profilin-1 (NP_001231345.1) in Sus scrofa

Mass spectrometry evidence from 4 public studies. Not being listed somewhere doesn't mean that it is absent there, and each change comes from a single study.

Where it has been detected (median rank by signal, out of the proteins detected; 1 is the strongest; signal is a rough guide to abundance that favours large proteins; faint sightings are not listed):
• muscle satellite cells	#44 of 2700 (1 study)
• mandibular alveolar bone	#69 of 400 (1 study)
• skeletal muscle	#150 of 1800 (2 studies, 140 to 160)
• skeletal muscle (thigh)	#170 of 1700 (1 study)
• maxillary alveolar bone	#92 of 430 (1 study)
• skeletal muscle (upper arm)	#200 of 1600 (1 study)
• triceps brachii muscle	#190 of 950 (1 study)
• biceps femoris muscle	#190 of 910 (1 study)
• heart	#230 of 1300 (2 studies, 180 to 280)

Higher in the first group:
• DMD exon 52 deletion vs wild type, younger than 1 week, in skeletal muscle of domestic pigs: 2× (n=4)
• DMD exon 52 deletion vs wild type, 4 months old, in skeletal muscle of domestic pigs: 1.8× (n=4)